Title: Pyrroline-5-carboxylate reductase (PYCR3) in Felis catus

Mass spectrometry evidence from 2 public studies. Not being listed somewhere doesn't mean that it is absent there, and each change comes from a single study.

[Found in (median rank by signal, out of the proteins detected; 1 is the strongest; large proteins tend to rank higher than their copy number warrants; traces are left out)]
* oocytes — rank 1400 of 3200 (1 study)
* renal medulla — rank 1200 of 2400 (1 study)
* renal cortex — rank 1500 of 2600 (1 study)